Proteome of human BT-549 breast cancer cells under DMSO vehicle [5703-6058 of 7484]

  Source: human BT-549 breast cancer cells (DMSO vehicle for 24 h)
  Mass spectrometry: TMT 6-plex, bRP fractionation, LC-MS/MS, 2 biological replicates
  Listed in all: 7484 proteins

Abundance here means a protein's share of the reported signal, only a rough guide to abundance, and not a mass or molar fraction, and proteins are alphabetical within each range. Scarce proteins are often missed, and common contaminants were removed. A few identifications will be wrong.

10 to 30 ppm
gene,accession
ABCB8,Q9NUT2
ABHD2,P08910
ABRACL,Q9P1F3
ACAP3,Q96P50
ACTR6,Q9GZN1
ACVR1,Q04771
ADD2,P35612
AFTPH,Q6ULP2
ALDH1A3,P47895
ALKBH8,Q96BT7
AMDHD2,Q9Y303
AMOTL1,Q8IY63
ANKRD49,Q8WVL7
ANKS1A,Q92625
AP1S1,P61966
APEX2,Q9UBZ4
APIP,Q96GX9
APPBP2,Q92624
AR,P10275
ARL10,Q8N8L6
ARL6,Q9H0F7
ARMC10,Q8N2F6
ARRB1,P49407
ARSD,P51689
AS3MT,Q9HBK9
ATAT1,Q5SQI0
ATG101,Q9BSB4
ATG4C,Q96DT6
ATN1,P54259
ATP9A,O75110
ATXN1L,P0C7T5
AUH,Q13825
AUTS2,Q8WXX7
B3GALT6,Q96L58
B4GALNT1,Q00973
B4GALT3,O60512
B4GAT1,O43505
BCAS3,Q9H6U6
BCL7C,Q8WUZ0
BIRC5,O15392
BLOC1S3,Q6QNY0
BNIP2,Q12982
BSN,Q9UPA5
BUB1,O43683
C1S,P09871
C2orf49,Q9BVC5
C2orf76,Q3KRA6
C3orf38,Q5JPI3
C9orf72,Q96LT7
CACHD1,Q5VU97
CAV2,P51636
CCDC138,Q96M89
CCDC8,Q9H0W5
CCDC88C,Q9P219
CCNT2,O60583
CD276,Q5ZPR3
CDKN1A,P38936
CDON,Q4KMG0
CEBPZOS,A8MTT3
CEP104,O60308
CEP112,Q8N8E3
CERCAM,Q5T4B2
CHPF2,Q9P2E5
CIAO2A,Q9H5X1
CINP,Q9BW66
CLK3,P49761
CLUAP1,Q96AJ1
CLYBL,Q8N0X4
CNOT6L,Q96LI5
CNOT8,Q9UFF9
CNRIP1,Q96F85
COMMD1,Q8N668
COMMD3,Q9UBI1
COMMD3-BMI1,R4GMX3
COMP,P49747
COQ5,Q5HYK3
COX14,Q96I36
CRIPT,Q9P021
CRISPLD2,Q9H0B8
CST3,P01034
CTIF,O43310
CWC25,Q9NXE8
CWF19L2,Q2TBE0
CYBRD1,Q53TN4
CYTH2,Q99418
DCAKD,Q8WVC6
DDHD1,Q8NEL9
DENND6A,Q8IWF6
DGKH,Q86XP1
DNAH14,Q0VDD8
DNAJB5,O75953
DPF3,Q92784
DROSHA,Q9NRR4
DTNA,Q9Y4J8
DUSP11,O75319
EFCAB7,A8K855
EFNB1,P98172
ELF2,Q15723
EMC6,Q9BV81
EPS8L2,Q9H6S3
ERICH1,Q86X53
EVC2,Q86UK5
EXO1,Q9UQ84
F10,P00742
F8A1,P23610
FAM133B,Q5BKY9
FAM219A,Q8IW50
FARP2,O94887
FBXL8,Q96CD0
FBXO30,Q8TB52
FBXW2,Q9UKT8
FEZ2,Q9UHY8
FIGNL1,Q6PIW4
FLRT2,O43155
FOXJ3,Q9UPW0
FZD2,Q14332
GEMIN7,Q9H840
GFOD2,Q3B7J2
GID4,Q8IVV7
GID8,Q9NWU2
GK,P32189
GLIPR1,P48060
GNG5,P63218
GPRC5A,Q8NFJ5
GPS2,Q13227
GSKIP,Q9P0R6
GSTT2,P0CG29
GYG2,O15488
H2AC7,P20671
H2BC26,Q8N257
HABP4,Q5JVS0
HAUS1,Q96CS2
HDDC3,Q8N4P3
HEATR6,Q6AI08
HERC3,Q15034
HIF1A,Q16665
HIKESHI,Q53FT3
HOMEZ,Q8IX15
HSD17B7,P56937
HSPA1L,P34931
IFT22,Q9H7X7
IFT80,Q9P2H3
IGFBP2,P18065
IL10RB,Q08334
IL4R,P24394
INS-IGF2,F8WCM5
INSR,P06213
ITGB4,P16144
KAT6B,Q8WYB5
KAZN,Q674X7
KCTD3,Q9Y597
KIAA0930,Q6ICG6
KLF16,Q9BXK1
KLHDC4,Q8TBB5
LAMTOR5,O43504
LCLAT1,Q6UWP7
LENG9,Q96B70
LMBRD1,Q9NUN5
LPIN2,Q92539
LRCH1,Q9Y2L9
LRCH4,O75427
LRIF1,Q5T3J3
LRP5,O75197
LRRC14,Q15048
LRRC8C,Q8TDW0
LRRC8D,Q7L1W4
LTBP1,Q14766
LUM,P51884
LYSMD1,Q96S90
MAML2,Q8IZL2
MCUR1,Q96AQ8
METTL18,O95568
MICA,Q29983
MIS18BP1,Q6P0N0
MKNK1,Q9BUB5
MLLT11,Q13015
MMACHC,Q9Y4U1
MRPL10,Q7Z7H8
MRPL34,Q9BQ48
MRPL36,Q9P0J6
MRPL42,Q9Y6G3
MRPL52,Q86TS9
MRPL55,Q7Z7F7
MRPL57,Q9BQC6
MTMR11,A4FU01
MUC1,P15941
MYADM,Q96S97
NBEAL1,Q6ZS30
NCK2,O43639
NCOA6,Q14686
NDFIP2,Q9NV92
NECAP1,Q8NC96
NELFCD,Q8IXH7
NEMP1,O14524
NEU1,Q99519
NEXN,Q0ZGT2
NFYB,P25208
NHEJ1,Q9H9Q4
NID1,P14543
NKIRAS1,Q9NYS0
NOCT,Q9UK39
NOPCHAP1,Q8N5I9
NPDC1,Q9NQX5
NPHP4,O75161
NRBP2,Q9NSY0
NSD1,Q96L73
NSUN5,Q96P11
NUDT19,A8MXV4
ODF2,Q5BJF6
ORC3,Q9UBD5
OTUD5,Q96G74
PABIR1,Q96E09
PAX6,P26367
PBX1,P40424
PDLIM3,Q53GG5
PEDS1,A5PLL7
PEX13,Q92968
PEX6,Q13608
PHF1,O43189
PHF10,Q8WUB8
PHF12,Q96QT6
PHYKPL,Q8IUZ5
PIAS1,O75925
PIP4P2,Q8N4L2
PKNOX1,P55347
PLCB4,Q15147
PLCL2,Q9UPR0
PLEKHH3,Q7Z736
POLG,P54098
PPP1R37,O75864
PSEN1,P49768
PYCARD,Q9ULZ3
RAB6B,Q9NRW1
RAD54B,Q9Y620
RAP2A,P10114
RASA2,Q15283
RBM38,Q9H0Z9
RBM45,Q8IUH3
RC3H2,Q9HBD1
RETREG1,Q9H6L5
RFX1,P22670
RHBDD2,Q6NTF9
RHOBTB3,O94955
RIC1,Q4ADV7
RILPL1,Q5EBL4
RIN2,Q8WYP3
RIT1,Q92963
RNASEH1,O60930
RNF145,Q96MT1
RPL36AL,Q969Q0
RPS6KB2,Q9UBS0
RPUSD4,Q96CM3
RWDD2B,P57060
RWDD4,Q6NW29
SATB1,Q01826
SBF1,O95248
SCAMP2,O15127
SCPEP1,Q9HB40
SCRN2,Q96FV2
SDHAF4,Q5VUM1
SECISBP2L,Q93073
SELENOF,O60613
SERINC1,Q9NRX5
SGO2,Q562F6
SLC20A2,Q08357
SLC26A2,P50443
SLC34A3,Q8N130
SLC35A1,P78382
SLC44A2,Q8IWA5
SLC6A9,P48067
SMIM19,Q96E16
SNRPE,P62304
SPRY2,O43597
SREK1IP1,Q8N9Q2
SSNA1,O43805
ST6GALNAC3,Q8NDV1
ST8SIA2,Q92186
STIM2,Q9P246
STRA6,Q9BX79
STX17,P56962
STX1B,P61266
STX3,Q13277
STXBP4,Q6ZWJ1
SUMF1,Q8NBK3
SURF1,Q15526
SYNE3,Q6ZMZ3
SYNJ2BP,P57105
SYPL1,Q16563
SYVN1,Q86TM6
TAB2,Q9NYJ8
TADA3,O75528
TAF10,Q12962
TANC1,Q9C0D5
TAP1,Q03518
TBC1D17,Q9HA65
TBC1D20,Q96BZ9
TBCK,Q8TEA7
TBPL1,P62380
TBX18,O95935
TCF12,Q99081
TCF7L2,Q9NQB0
TECPR2,O15040
TIMM17B,O60830
TIMM23B,Q5SRD1
TIMM8B,Q9Y5J9
TLE5,Q08117
TM7SF3,Q9NS93
TMEM106B,Q9NUM4
TMEM161A,Q9NX61
TMEM51,Q9NW97
TMEM63B,Q5T3F8
TMEM87B,Q96K49
TNFRSF10B,O14763
TOPBP1,Q92547
TPRKB,Q9Y3C4
TRAF6,Q9Y4K3
TRAPPC6A,O75865
TRIQK,Q629K1
TSC22D2,O75157
TSSC4,Q9Y5U2
TTC17,Q96AE7
TTC21B,Q7Z4L5
TTC7B,Q86TV6
TUBB4A,P04350
TUBGCP4,Q9UGJ1
TUT1,Q9H6E5
TXNDC16,Q9P2K2
TXNRD2,F5H2V0
UBE2E1,P51965
UBE2J2,Q8N2K1
UBP1,Q9NZI7
UBTD1,Q9HAC8
UFM1,P61960
UGCG,Q16739
UVRAG,Q9P2Y5
VIPAS39,Q9H9C1
VPS13B,Q7Z7G8
WDR13,Q9H1Z4
WDR20,Q8TBZ3
WDR24,Q96S15
WDR73,Q6P4I2
WDR76,Q9H967
WIPI1,Q5MNZ9
YIPF3,Q9GZM5
YIPF5,Q969M3
YPEL5,P62699
ZEB2,O60315
ZFPL1,O95159
ZHX2,Q9Y6X8
ZNF106,Q9H2Y7
ZNF277,Q9NRM2
ZNF507,Q8TCN5
ZNF609,O15014
ZNF845,Q96IR2
ZNHIT1,O43257
ZNRD2,O60232